Fecal metabolites of gnotobiotic Swiss Webster mice mono-colonized with Clostridium sporogenes (reversed-phase, negative ion mode)

Germ-free male Swiss Webster mice were colonized with a single gut bacterium, Clostridium sporogenes, and kept on standard chow for four weeks before feces were collected. C. sporogenes is a proteolytic anaerobe that ferments amino acids in paired oxidation-reduction (Stickland) reactions, and it is known to turn tryptophan into indolepropionic acid. Metabolites were assigned by matching retention time and mass to a library of authentic standards.

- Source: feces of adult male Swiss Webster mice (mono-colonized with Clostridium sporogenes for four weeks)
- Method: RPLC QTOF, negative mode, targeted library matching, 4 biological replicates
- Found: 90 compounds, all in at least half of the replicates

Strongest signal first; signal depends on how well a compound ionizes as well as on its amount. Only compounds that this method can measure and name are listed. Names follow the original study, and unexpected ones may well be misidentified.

1. Linoleic acid
2. Palmitic acid
3. Taurocholic acid
4. 5-Aminopentanoic acid or Betaine
5. Gluconic acid
6. Pentadecanoic acid
7. Glutamic acid
8. N-Acetylmethionine
9. Methyl beta-galactoside
10. Lactose
11. Galactitol or Mannitol
12. Arabinose
13. Hexose
14. Leucine or Norleucine
15. Norvaline
16. Citric acid or Isocitric acid
17. Indolepropionic acid
18. Taurochenodeoxycholic acid
19. Glucuronic acid
20. Tauroursodeoxycholic acid
21. N-Acetylglutamic acid
22. N-Acetylaspartic acid
23. Aspartic acid
24. 4-Aminobutyric acid
25. Creatinine
26. Lactic acid
27. Hydroxyphenyllactic acid
28. Tryptophan
29. Quinic acid
30. Arabitol or Xylitol
31. Glutamine
32. Ascorbic acid or Glucuronolactone
33. 2-Hydroxy-3-methylpentanoic acid or 2-Hydroxy-4-methylpentanoic acid
34. Aconitic acid
35. 3-Ureidopropionic acid or Asparagine or Glycyl-glycine
36. 1,6-Anhydroglucose
37. Malonic acid
38. Malic acid
39. Inosine
40. 6-Hydroxynicotinic acid
41. Galactaric acid or Saccharic acid
42. Methionine
43. Hydroxyglutaric acid or Citramalic acid
44. N-Acetylglucosamine
45. Isethionic acid
46. 3-Phenyllactic acid	seen in 3 of 4
47. Taurine
48. Indolelactic acid
49. N-Formylmethionine
50. 2-Oxoglutaric acid
51. Serine
52. N-Acetylalanine
53. Allantoin
54. 8-Hydroxyquinoline or Indole-3-carboxaldehyde
55. Cinnamoylglycine
56. 5-Sulfosalicylic acid
57. 2,4-Dihydroxybutanoic acid
58. 4-Pyridoxic acid	seen in 3 of 4
59. 4-Ethyloctanoic acid
60. N-Acetylphenylalanine
61. Allothreonine or Homoserine
62. Maleamic acid
63. Pyroglutamic acid
64. Histidine
65. 3-Sulfinoalanine
66. Hippuric acid
67. Glyceric acid
68. Uric acid
69. N-Acetylglutamine
70. Androsterone
71. Ferulic acid
72. Pantothenic acid
73. 4-Methylvaleric acid
74. Shikimic acid
75. 5-Hydroxymethyl-2-furancarboxylic acid
76. Cystathionine
77. 2-Oxoadipic acid
78. N-Acetyltryptophan
79. Phthalic acid
80. 2-Hydroxybutyric acid or 3-Hydroxybutyric acid or 3-Hydroxyisobutyric acid
81. Xanthine
82. Suberic acid
83. Adenine
84. Thymine
85. Homovanillic acid sulfate
86. Levulinic acid
87. 2,6-Dihydroxybenzoic acid
88. 4-Hydroxyproline or 5-Aminolevulinic acid
89. Aminomalonic acid
90. Uridine

Chow-derived fatty acids (linoleic and palmitic acid) and the taurine-conjugated bile acid taurocholic acid give some of the strongest signals. Indolepropionic acid, a tryptophan product of C. sporogenes, is detected in these feces. Ion intensity depends on how well each compound ionizes, so ranks across chemically different compounds are only a rough guide to amount.